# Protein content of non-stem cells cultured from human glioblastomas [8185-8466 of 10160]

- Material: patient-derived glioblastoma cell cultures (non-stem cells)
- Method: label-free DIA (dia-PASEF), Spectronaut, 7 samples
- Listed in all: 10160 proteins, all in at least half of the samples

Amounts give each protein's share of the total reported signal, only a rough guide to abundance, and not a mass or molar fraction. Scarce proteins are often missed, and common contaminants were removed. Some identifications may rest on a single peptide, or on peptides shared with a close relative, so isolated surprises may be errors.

| Rank | Gene | Protein name | Amount (ppm) | Seen in |
| --- | --- | --- | --- | --- |
| 8185 | NFKBIA | NF-kappa-B inhibitor alpha | 5.4 | 7/7 |
| 8186 | PDE10A | cAMP and cAMP-inhibited cGMP 3',5'-cyclic phosphodiesterase 10A | 5.4 | 5/7 |
| 8187 | CEP78 | Centrosomal protein of 78 kDa | 5.4 | 7/7 |
| 8188 | PRDM8 | PR domain zinc finger protein 8 | 5.4 | 5/7 |
| 8189 | CPNE4 | Copine-4 | 5.4 | 5/7 |
| 8190 | ZFAND3 | AN1-type zinc finger protein 3 | 5.4 | 7/7 |
| 8191 | UQCC3 | Ubiquinol-cytochrome-c reductase complex assembly factor 3 | 5.4 | 7/7 |
| 8192 | EEF1AKMT4-ECE2 | EEF1AKMT4-ECE2 readthrough transcript protein | 5.4 | 6/7 |
| 8193 | TNFRSF1A | Tumor necrosis factor receptor superfamily member 1A | 5.4 | 7/7 |
| 8194 | IGFALS | Insulin-like growth factor-binding protein complex acid labile subunit | 5.4 | 5/7 |
| 8195 | ITPKA | Inositol-trisphosphate 3-kinase A | 5.4 | 4/7 |
| 8196 | KDM6A | Lysine-specific demethylase 6A | 5.4 | 7/7 |
| 8197 | KBTBD4 | Kelch repeat and BTB domain-containing protein 4 | 5.4 | 7/7 |
| 8198 | MMACHC | Cyanocobalamin reductase / alkylcobalamin dealkylase | 5.4 | 7/7 |
| 8199 | ID1 | DNA-binding protein inhibitor ID-1 | 5.4 | 7/7 |
| 8200 | ERCC6L | DNA excision repair protein ERCC-6-like | 5.4 | 7/7 |
| 8201 | HIF1A | Hypoxia-inducible factor 1-alpha | 5.4 | 7/7 |
| 8202 | CHCHD5 | Coiled-coil-helix-coiled-coil-helix domain-containing protein 5 | 5.4 | 7/7 |
| 8203 | TXNDC11 | Thioredoxin domain-containing protein 11 | 5.4 | 7/7 |
| 8204 | CSNK1G2 | Casein kinase I isoform gamma-2 | 5.4 | 7/7 |
| 8205 | DCAF5 | DDB1- and CUL4-associated factor 5 | 5.4 | 7/7 |
| 8206 | CMTM3 | CKLF-like MARVEL transmembrane domain-containing protein 3 | 5.4 | 7/7 |
| 8207 | PHF20L1 | PHD finger protein 20-like protein 1 | 5.4 | 7/7 |
| 8208 | GAS2L3 | GAS2-like protein 3 | 5.4 | 6/7 |
| 8209 | MOCOS | Molybdenum cofactor sulfurase | 5.4 | 5/7 |
| 8210 | RNASEL | 2-5A-dependent ribonuclease | 5.4 | 7/7 |
| 8211 | SPIN4 | Spindlin-4 | 5.4 | 5/7 |
| 8212 | GFER | FAD-linked sulfhydryl oxidase ALR | 5.3 | 7/7 |
| 8213 | RGL1 | Ral guanine nucleotide dissociation stimulator-like 1 | 5.3 | 7/7 |
| 8214 | RRN3 | RNA polymerase I-specific transcription initiation factor RRN3 | 5.3 | 7/7 |
| 8215 | PGAP4 | GPI-N-acetylgalactosamine transferase PGAP4 | 5.3 | 7/7 |
| 8216 | HYKK | Hydroxylysine kinase | 5.3 | 7/7 |
| 8217 | AP1G2 | AP-1 complex subunit gamma-like 2 | 5.3 | 5/7 |
| 8218 | ITGA9 | Integrin alpha-9 | 5.3 | 5/7 |
| 8219 | NUDT15 | Nucleotide triphosphate diphosphatase NUDT15 | 5.3 | 7/7 |
| 8220 | USP31 | Ubiquitin carboxyl-terminal hydrolase 31 | 5.3 | 7/7 |
| 8221 | RBM19 | Probable RNA-binding protein 19 | 5.3 | 7/7 |
| 8222 | PLXNC1 | Plexin-C1 | 5.3 | 4/7 |
| 8223 | ANAPC10 | Anaphase-promoting complex subunit 10 | 5.3 | 7/7 |
| 8224 | CLCN6 | H(+)/Cl(-) exchange transporter 6 | 5.3 | 7/7 |
| 8225 | INSIG2 | Insulin-induced gene 2 protein | 5.3 | 7/7 |
| 8226 | KLHDC3 | Kelch domain-containing protein 3 | 5.3 | 7/7 |
| 8227 | FNIP1 | Folliculin-interacting protein 1 | 5.3 | 7/7 |
| 8228 | PICK1 | PRKCA-binding protein | 5.3 | 7/7 |
| 8229 | ACSS1 | Acetyl-coenzyme A synthetase 2-like, mitochondrial | 5.3 | 7/7 |
| 8230 | TMCO3 | Transmembrane and coiled-coil domain-containing protein 3 | 5.3 | 7/7 |
| 8231 | RAB15 | Ras-related protein Rab-15 | 5.3 | 7/7 |
| 8232 | PXMP4 | Peroxisomal membrane protein 4 | 5.3 | 7/7 |
| 8233 | MMP15 | Matrix metalloproteinase-15 | 5.3 | 7/7 |
| 8234 | HIPK1 | Homeodomain-interacting protein kinase 1 | 5.3 | 6/7 |
| 8235 | CKS2 | Cyclin-dependent kinases regulatory subunit 2 | 5.3 | 5/7 |
| 8236 | PDE4B | 3',5'-cyclic-AMP phosphodiesterase 4B | 5.3 | 7/7 |
| 8237 | SEZ6L2 | Seizure 6-like protein 2 | 5.3 | 5/7 |
| 8238 | TDRD3 | Tudor domain-containing protein 3 | 5.3 | 7/7 |
| 8239 | CPEB1 | Cytoplasmic polyadenylation element-binding protein 1 | 5.3 | 6/7 |
| 8240 | CBR4 | 3-oxoacyl-[acyl-carrier-protein] reductase | 5.3 | 7/7 |
| 8241 | ADAP1 | Arf-GAP with dual PH domain-containing protein 1 | 5.3 | 6/7 |
| 8242 | MARF1 | Meiosis regulator and mRNA stability factor 1 | 5.3 | 7/7 |
| 8243 | DIRAS2 | GTP-binding protein Di-Ras2 | 5.3 | 7/7 |
| 8244 | PITPNM2 | Membrane-associated phosphatidylinositol transfer protein 2 | 5.3 | 7/7 |
| 8245 | KAT6B | Histone acetyltransferase KAT6B | 5.3 | 7/7 |
| 8246 | BMP4 | Bone morphogenetic protein 4 | 5.3 | 7/7 |
| 8247 | PPTC7 | Protein phosphatase PTC7 homolog | 5.3 | 7/7 |
| 8248 | R3HDM2 | R3H domain-containing protein 2 | 5.3 | 7/7 |
| 8249 | CCSER1 | Serine-rich coiled-coil domain-containing protein 1 | 5.3 | 4/7 |
| 8250 | CHFR | E3 ubiquitin-protein ligase CHFR | 5.3 | 7/7 |
| 8251 | RNLS | Renalase | 5.3 | 7/7 |
| 8252 | TBC1D8 | TBC1 domain family member 8 | 5.3 | 7/7 |
| 8253 | BMPR2 | Bone morphogenetic protein receptor type-2 | 5.2 | 7/7 |
| 8254 | MEX3D | RNA-binding protein MEX3D | 5.2 | 7/7 |
| 8255 | RAD1 | Cell cycle checkpoint protein RAD1 | 5.2 | 7/7 |
| 8256 | ABHD13 | Protein ABHD13 | 5.2 | 7/7 |
| 8257 | ZFYVE27 | Protrudin | 5.2 | 7/7 |
| 8258 | CSDC2 | Cold shock domain-containing protein C2 | 5.2 | 6/7 |
| 8259 | TGS1 | Trimethylguanosine synthase | 5.2 | 7/7 |
| 8260 | METTL8 | tRNA N(3)-cytidine methyltransferase METTL8, mitochondrial | 5.2 | 6/7 |
| 8261 | NGRN | Neugrin | 5.2 | 7/7 |
| 8262 | FCF1 | rRNA-processing protein FCF1 homolog | 5.2 | 6/7 |
| 8263 | BLTP1 | Bridge-like lipid transfer protein family member 1 | 5.2 | 7/7 |
| 8264 | HAUS7 | HAUS augmin-like complex subunit 7 | 5.2 | 7/7 |
| 8265 | ZC3H3 | Zinc finger CCCH domain-containing protein 3 | 5.2 | 7/7 |
| 8266 | ABTB2 | Ankyrin repeat and BTB/POZ domain-containing protein 2 | 5.2 | 7/7 |
| 8267 | SGF29 | SAGA-associated factor 29 | 5.2 | 7/7 |
| 8268 | MTHFSD | Methenyltetrahydrofolate synthase domain-containing protein | 5.2 | 7/7 |
| 8269 | TMEM200A | Transmembrane protein 200A | 5.2 | 7/7 |
| 8270 | CEP131 | Centrosomal protein of 131 kDa | 5.2 | 7/7 |
| 8271 | NDOR1 | NADPH-dependent diflavin oxidoreductase 1 | 5.2 | 7/7 |
| 8272 | DSTYK | Dual serine/threonine and tyrosine protein kinase | 5.2 | 7/7 |
| 8273 | ID3 | DNA-binding protein inhibitor ID-3 | 5.2 | 7/7 |
| 8274 | RPS6KA5 | Ribosomal protein S6 kinase alpha-5 | 5.2 | 7/7 |
| 8275 | JMJD7 | Bifunctional peptidase and (3S)-lysyl hydroxylase JMJD7 | 5.2 | 7/7 |
| 8276 | RNF130 | E3 ubiquitin-protein ligase RNF130 | 5.2 | 7/7 |
| 8277 | FBXL2 | F-box/LRR-repeat protein 2 | 5.2 | 7/7 |
| 8278 | PLEKHA6 | Pleckstrin homology domain-containing family A member 6 | 5.2 | 6/7 |
| 8279 | AMD1 | S-adenosylmethionine decarboxylase proenzyme | 5.2 | 6/7 |
| 8280 | MLLT10 | Protein AF-10 | 5.2 | 6/7 |
| 8281 | MAP3K12 | Mitogen-activated protein kinase kinase kinase 12 | 5.2 | 5/7 |
| 8282 | SKA1 | SKA complex subunit 1 | 5.2 | 6/7 |
| 8283 | SP2 | Transcription factor Sp2 | 5.2 | 7/7 |
| 8284 | LYSMD2 | LysM and putative peptidoglycan-binding domain-containing protein 2 | 5.2 | 7/7 |
| 8285 | PLPPR2 | Phospholipid phosphatase-related protein type 2 | 5.2 | 7/7 |
| 8286 | TRPM7 | Transient receptor potential cation channel subfamily M member 7 | 5.2 | 7/7 |
| 8287 | KIF21B | Kinesin-like protein KIF21B | 5.2 | 6/7 |
| 8288 | PARP16 | Protein mono-ADP-ribosyltransferase PARP16 | 5.2 | 7/7 |
| 8289 | AURKA | Aurora kinase A | 5.2 | 6/7 |
| 8290 | LRRC8B | Volume-regulated anion channel subunit LRRC8B | 5.2 | 7/7 |
| 8291 | SEZ6 | Seizure protein 6 homolog | 5.2 | 7/7 |
| 8292 | CHTF18 | Chromosome transmission fidelity protein 18 homolog | 5.2 | 7/7 |
| 8293 | BFAR | Bifunctional apoptosis regulator | 5.2 | 7/7 |
| 8294 | ARHGAP45 | Rho GTPase-activating protein 45 | 5.2 | 5/7 |
| 8295 | TMEM268 | Transmembrane protein 268 | 5.2 | 7/7 |
| 8296 | NR2F6 | Nuclear receptor subfamily 2 group F member 6 | 5.2 | 7/7 |
| 8297 | SOS2 | Son of sevenless homolog 2 | 5.2 | 7/7 |
| 8298 | RSBN1L | Lysine-specific demethylase RSBN1L | 5.2 | 7/7 |
| 8299 | PPP2R3A | Serine/threonine-protein phosphatase 2A regulatory subunit B'' subunit alpha | 5.2 | 7/7 |
| 8300 | GPRC5B | G-protein coupled receptor family C group 5 member B | 5.2 | 5/7 |
| 8301 | ZMYM1 | Zinc finger MYM-type protein 1 | 5.2 | 6/7 |
| 8302 | C5orf24 | UPF0461 protein C5orf24 | 5.2 | 7/7 |
| 8303 | OLFM2 | Noelin-2 | 5.2 | 7/7 |
| 8304 | AIM2 | Interferon-inducible protein AIM2 | 5.2 | 6/7 |
| 8305 | MAP4K2 | Mitogen-activated protein kinase kinase kinase kinase 2 | 5.1 | 7/7 |
| 8306 | KDM8 | Bifunctional peptidase and arginyl-hydroxylase JMJD5 | 5.1 | 7/7 |
| 8307 | ATP1A2 | Sodium/potassium-transporting ATPase subunit alpha-2 | 5.1 | 6/7 |
| 8308 | PCDHGA10 | Protocadherin gamma-A10 | 5.1 | 7/7 |
| 8309 | ZNF516 | Zinc finger protein 516 | 5.1 | 6/7 |
| 8310 | FMN1 | Formin-1 | 5.1 | 6/7 |
| 8311 | CCDC85B | Coiled-coil domain-containing protein 85B | 5.1 | 7/7 |
| 8312 | KLHL41 | Kelch-like protein 41 | 5.1 | 6/7 |
| 8313 | FBXL12 | F-box/LRR-repeat protein 12 | 5.1 | 7/7 |
| 8314 | ST6GALNAC3 | Alpha-N-acetylgalactosaminide alpha-2,6-sialyltransferase 3 | 5.1 | 7/7 |
| 8315 | ASF1B | Histone chaperone ASF1B | 5.1 | 7/7 |
| 8316 | GXYLT2 | Glucoside xylosyltransferase 2 | 5.1 | 7/7 |
| 8317 | USP53 | Ubiquitin carboxyl-terminal hydrolase 53 | 5.1 | 7/7 |
| 8318 | NUDT8 | Mitochondrial coenzyme A diphosphatase NUDT8 | 5.1 | 7/7 |
| 8319 | FBXO28 | F-box only protein 28 | 5.1 | 7/7 |
| 8320 | GRID2 | Glutamate receptor ionotropic, delta-2 | 5.1 | 4/7 |
| 8321 | MBP | Myelin basic protein | 5.1 | 7/7 |
| 8322 | NCAN | Neurocan core protein | 5.1 | 4/7 |
| 8323 | ANKRD11 | Ankyrin repeat domain-containing protein 11 | 5.1 | 7/7 |
| 8324 | TCEAL1 | Transcription elongation factor A protein-like 1 | 5.1 | 7/7 |
| 8325 | FBXO27 | F-box only protein 27 | 5.1 | 7/7 |
| 8326 | PCDHGB5 | Protocadherin gamma-B5 | 5.1 | 6/7 |
| 8327 | BTBD19 | BTB/POZ domain-containing protein 19 | 5.1 | 7/7 |
| 8328 | HTD2 | Hydroxyacyl-thioester dehydratase type 2, mitochondrial | 5.1 | 7/7 |
| 8329 | IPPK | Inositol-pentakisphosphate 2-kinase | 5.1 | 6/7 |
| 8330 | ETV3 | ETS translocation variant 3 | 5.1 | 7/7 |
| 8331 | SPATA18 | Mitochondria-eating protein | 5.1 | 6/7 |
| 8332 | GAB2 | GRB2-associated-binding protein 2 | 5.1 | 7/7 |
| 8333 | ANKS3 | Ankyrin repeat and SAM domain-containing protein 3 | 5.1 | 7/7 |
| 8334 | SGSM3 | Small G protein signaling modulator 3 | 5.1 | 7/7 |
| 8335 | VGLL4 | Transcription cofactor vestigial-like protein 4 | 5.1 | 7/7 |
| 8336 | CENPM | Centromere protein M | 5.1 | 6/7 |
| 8337 | INTS12 | Integrator complex subunit 12 | 5.1 | 7/7 |
| 8338 | TPCN2 | Two pore channel protein 2 | 5.1 | 5/7 |
| 8339 | FANCI | Fanconi anemia group I protein | 5.1 | 7/7 |
| 8340 | CD200 | OX-2 membrane glycoprotein | 5.1 | 6/7 |
| 8341 | PECR | Peroxisomal trans-2-enoyl-CoA reductase | 5.1 | 7/7 |
| 8342 | SHC3 | SHC-transforming protein 3 | 5.1 | 6/7 |
| 8343 | DNASE1L1 | Deoxyribonuclease-1-like 1 | 5.1 | 7/7 |
| 8344 | TINAGL1 | Tubulointerstitial nephritis antigen-like | 5.1 | 6/7 |
| 8345 | FAM193A | Protein FAM193A | 5.1 | 7/7 |
| 8346 | NINJ1 | Ninjurin-1 | 5.1 | 7/7 |
| 8347 | TTLL1 | Polyglutamylase complex subunit TTLL1 | 5.1 | 7/7 |
| 8348 | RHOBTB3 | Rho-related BTB domain-containing protein 3 | 5.1 | 7/7 |
| 8349 | LARGE1 | Xylosyl- and glucuronyltransferase LARGE1 | 5.1 | 5/7 |
| 8350 | SLC25A44 | Solute carrier family 25 member 44 | 5.1 | 7/7 |
| 8351 | AGO4 | Protein argonaute-4 | 5.1 | 7/7 |
| 8352 | STK17B | Serine/threonine-protein kinase 17B | 5.1 | 7/7 |
| 8353 | CIBAR1 | CBY1-interacting BAR domain-containing protein 1 | 5.1 | 7/7 |
| 8354 | FRA10AC1 | Protein FRA10AC1 | 5.1 | 7/7 |
| 8355 | NDST1 | Bifunctional heparan sulfate N-deacetylase/N-sulfotransferase 1 | 5.1 | 7/7 |
| 8356 | CIB1 | Calcium and integrin-binding protein 1 | 5 | 7/7 |
| 8357 | CEP85 | Centrosomal protein of 85 kDa | 5 | 7/7 |
| 8358 | HMG20A | High mobility group protein 20A | 5 | 7/7 |
| 8359 | RASSF7 | Ras association domain-containing protein 7 | 5 | 5/7 |
| 8360 | DZIP3 | E3 ubiquitin-protein ligase DZIP3 | 5 | 7/7 |
| 8361 | RCAN3 | Calcipressin-3 | 5 | 6/7 |
| 8362 | ATF2 | Cyclic AMP-dependent transcription factor ATF-2 | 5 | 7/7 |
| 8363 | SHB | SH2 domain-containing adapter protein B | 5 | 7/7 |
| 8364 | UBE2E3 | Ubiquitin-conjugating enzyme E2 E3 | 5 | 7/7 |
| 8365 | ST3GAL6 | Type 2 lactosamine alpha-2,3-sialyltransferase | 5 | 7/7 |
| 8366 | SKI | Ski oncogene | 5 | 7/7 |
| 8367 | GLRX2 | Glutaredoxin-2, mitochondrial | 5 | 7/7 |
| 8368 | NEBL | Nebulette | 5 | 5/7 |
| 8369 | FCHSD2 | F-BAR and double SH3 domains protein 2 | 5 | 7/7 |
| 8370 | FAM118A | Protein FAM118A | 5 | 7/7 |
| 8371 | RBM47 | RNA-binding protein 47 | 5 | 7/7 |
| 8372 | DAZAP2 | DAZ-associated protein 2 | 5 | 7/7 |
| 8373 | ACVR1B | Activin receptor type-1B | 5 | 7/7 |
| 8374 | CSAD | Cysteine sulfinic acid decarboxylase | 5 | 7/7 |
| 8375 | TRUB2 | Pseudouridylate synthase TRUB2, mitochondrial | 5 | 7/7 |
| 8376 | INKA2 | PAK4-inhibitor INKA2 | 5 | 6/7 |
| 8377 | FAM117B | Protein FAM117B | 5 | 7/7 |
| 8378 | CNTNAP3 | Contactin-associated protein-like 3 | 5 | 6/7 |
| 8379 | AFAP1L1 | Actin filament-associated protein 1-like 1 | 5 | 7/7 |
| 8380 | LRP4 | Low-density lipoprotein receptor-related protein 4 | 5 | 7/7 |
| 8381 | LARP1B | La-related protein 1B | 5 | 7/7 |
| 8382 | CEP104 | Centrosomal protein of 104 kDa | 5 | 5/7 |
| 8383 | FAM171A2 | Protein FAM171A2 | 5 | 7/7 |
| 8384 | PCDHB16 | Protocadherin beta-16 | 5 | 6/7 |
| 8385 | INIP | SOSS complex subunit C | 5 | 7/7 |
| 8386 | GPS2 | G protein pathway suppressor 2 | 5 | 7/7 |
| 8387 | NRDE2 | Nuclear exosome regulator NRDE2 | 5 | 7/7 |
| 8388 | PLEKHA4 | Pleckstrin homology domain-containing family A member 4 | 5 | 7/7 |
| 8389 | SH2D5 | SH2 domain-containing protein 5 | 5 | 7/7 |
| 8390 | GPR137 | Integral membrane protein GPR137 | 5 | 7/7 |
| 8391 | SCAND1 | SCAN domain-containing protein 1 | 5 | 6/7 |
| 8392 | TSEN54 | tRNA-splicing endonuclease subunit Sen54 | 5 | 7/7 |
| 8393 | NFRKB | Nuclear factor related to kappa-B-binding protein | 5 | 7/7 |
| 8394 | WDR75 | WD repeat-containing protein 75 | 5 | 7/7 |
| 8395 | DENND4B | DENN domain-containing protein 4B | 5 | 7/7 |
| 8396 | ZCCHC9 | Zinc finger CCHC domain-containing protein 9 | 5 | 7/7 |
| 8397 | SLC25A15 | Mitochondrial ornithine transporter 1 | 5 | 7/7 |
| 8398 | PAGR1 | PAXIP1-associated glutamate-rich protein 1 | 5 | 5/7 |
| 8399 | NUS1 | Dehydrodolichyl diphosphate synthase complex subunit NUS1 | 5 | 7/7 |
| 8400 | GDPGP1 | GDP-D-glucose phosphorylase 1 | 5 | 7/7 |
| 8401 | DAGLA | Diacylglycerol lipase-alpha | 5 | 7/7 |
| 8402 | CCDC57 | Coiled-coil domain-containing protein 57 | 5 | 5/7 |
| 8403 | SENP6 | Sentrin-specific protease 6 | 5 | 7/7 |
| 8404 | FAM13A | Protein FAM13A | 5 | 7/7 |
| 8405 | HMG20B | SWI/SNF-related matrix-associated actin-dependent regulator of chromatin subfamily E member 1-related | 4.9 | 7/7 |
| 8406 | ZNF627 | Zinc finger protein 627 | 4.9 | 7/7 |
| 8407 | ADSS1 | Adenylosuccinate synthetase isozyme 1 | 4.9 | 6/7 |
| 8408 | TAF3 | Transcription initiation factor TFIID subunit 3 | 4.9 | 6/7 |
| 8409 | COX10 | Protoheme IX farnesyltransferase, mitochondrial | 4.9 | 7/7 |
| 8410 | SYF2 | Pre-mRNA-splicing factor SYF2 | 4.9 | 7/7 |
| 8411 | PCDH7 | Protocadherin-7 | 4.9 | 7/7 |
| 8412 | THEM4 | Acyl-coenzyme A thioesterase THEM4 | 4.9 | 7/7 |
| 8413 | MRM2 | rRNA methyltransferase 2, mitochondrial | 4.9 | 7/7 |
| 8414 | ITGA10 | Integrin alpha-10 | 4.9 | 6/7 |
| 8415 | SCARF2 | Scavenger receptor class F member 2 | 4.9 | 7/7 |
| 8416 | BLTP2 | Bridge-like lipid transfer protein family member 2 | 4.9 | 7/7 |
| 8417 | CENPV | Centromere protein V | 4.9 | 6/7 |
| 8418 | NBR1 | Next to BRCA1 gene 1 protein | 4.9 | 7/7 |
| 8419 | PCGF2 | Polycomb group RING finger protein 2 | 4.9 | 7/7 |
| 8420 | TENT4A | Terminal nucleotidyltransferase 4A | 4.9 | 4/7 |
| 8421 | SLC44A5 | Choline transporter-like protein 5 | 4.9 | 4/7 |
| 8422 | NOL8 | Nucleolar protein 8 | 4.9 | 7/7 |
| 8423 | FAM174A | Membrane protein FAM174A | 4.9 | 7/7 |
| 8424 | CASTOR1 | Cytosolic arginine sensor for mTORC1 subunit 1 | 4.9 | 7/7 |
| 8425 | STXBP5L | Syntaxin-binding protein 5-like | 4.9 | 7/7 |
| 8426 | GPR137B | Integral membrane protein GPR137B | 4.9 | 6/7 |
| 8427 | KLHDC8B | Kelch domain-containing protein 8B | 4.9 | 7/7 |
| 8428 | ST3GAL4 | CMP-N-acetylneuraminate-beta-galactosamide-alpha-2,3-sialyltransferase 4 | 4.9 | 7/7 |
| 8429 | PRR3 | Proline-rich protein 3 | 4.9 | 5/7 |
| 8430 | METAP1D | Methionine aminopeptidase 1D, mitochondrial | 4.9 | 7/7 |
| 8431 | CALB2 | Calretinin | 4.9 | 6/7 |
| 8432 | ARL14EP | ARL14 effector protein | 4.9 | 7/7 |
| 8433 | CCDC88C | Protein Daple | 4.9 | 7/7 |
| 8434 | EEF2KMT | Protein-lysine N-methyltransferase EEF2KMT | 4.9 | 7/7 |
| 8435 | FAM169A | Soluble lamin-associated protein of 75 kDa | 4.9 | 7/7 |
| 8436 | RGMB | Repulsive guidance molecule B | 4.9 | 7/7 |
| 8437 | HIRIP3 | HIRA-interacting protein 3 | 4.9 | 7/7 |
| 8438 | KATNIP | Katanin-interacting protein | 4.9 | 7/7 |
| 8439 | HID1 | Protein HID1 | 4.9 | 6/7 |
| 8440 | MUSTN1 | Musculoskeletal embryonic nuclear protein 1 | 4.9 | 5/7 |
| 8441 | ADAMTSL4 | ADAMTS-like protein 4 | 4.9 | 5/7 |
| 8442 | PPP1R35 | Protein phosphatase 1 regulatory subunit 35 | 4.9 | 7/7 |
| 8443 | FAAP100 | Fanconi anemia core complex-associated protein 100 | 4.9 | 7/7 |
| 8444 | TLK2 | Serine/threonine-protein kinase tousled-like 2 | 4.9 | 7/7 |
| 8445 | AMACR | Alpha-methylacyl-CoA racemase | 4.9 | 7/7 |
| 8446 | LOXL4 | Lysyl oxidase homolog 4 | 4.9 | 6/7 |
| 8447 | SP3 | Transcription factor Sp3 | 4.8 | 7/7 |
| 8448 | ST3GAL5 | Lactosylceramide alpha-2,3-sialyltransferase | 4.8 | 7/7 |
| 8449 | SNAPC3 | snRNA-activating protein complex subunit 3 | 4.8 | 7/7 |
| 8450 | CCDC168 | Leucine-rich repeat transmembrane protein CCDC168 | 4.8 | 7/7 |
| 8451 | ERICH1 | Glutamate-rich protein 1 | 4.8 | 6/7 |
| 8452 | ALKBH7 | Alpha-ketoglutarate-dependent dioxygenase alkB homolog 7, mitochondrial | 4.8 | 7/7 |
| 8453 | CBY1 | Protein chibby homolog 1 | 4.8 | 7/7 |
| 8454 | RRAD | GTP-binding protein RAD | 4.8 | 7/7 |
| 8455 | BAP1 | Ubiquitin carboxyl-terminal hydrolase BAP1 | 4.8 | 7/7 |
| 8456 | TWNK | Twinkle mtDNA helicase | 4.8 | 6/7 |
| 8457 | PLEKHJ1 | Pleckstrin homology domain-containing family J member 1 | 4.8 | 7/7 |
| 8458 | SIX4 | Homeobox protein SIX4 | 4.8 | 6/7 |
| 8459 | ADRA2A | Alpha-2A adrenergic receptor | 4.8 | 5/7 |
| 8460 | ZDHHC17 | Palmitoyltransferase ZDHHC17 | 4.8 | 7/7 |
| 8461 | B3GALNT1 | UDP-GalNAc:beta-1,3-N-acetylgalactosaminyltransferase 1 | 4.8 | 5/7 |
| 8462 | RLF | Zinc finger protein Rlf | 4.8 | 7/7 |
| 8463 | JRK | Jerky protein homolog | 4.8 | 4/7 |
| 8464 | TENT4B | Terminal nucleotidyltransferase 4B | 4.8 | 7/7 |
| 8465 | ZNF835 | Zinc finger protein 835 | 4.8 | 7/7 |
| 8466 | P4HA3 | Prolyl 4-hydroxylase subunit alpha-3 | 4.8 | 5/7 |